**ATP synthase peripheral stalk-membrane subunit b (ATP5PB), Chlorocebus sabaeus [A0A0D9S6G0]**

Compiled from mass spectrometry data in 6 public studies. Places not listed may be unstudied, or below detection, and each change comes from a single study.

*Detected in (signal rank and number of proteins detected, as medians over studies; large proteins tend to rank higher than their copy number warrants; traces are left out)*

  COS-7 cells	rank 830 of 7900 (1 study)
  Vero E6 cells (Chlorocebus sabaeus with Severe acute respiratory syndrome coronavirus 2)	rank 630 of 4300 (5 studies, 420 to 1500)
  Vero E6 cells	rank 1100 of 5100 (2 studies, 660 to 1600)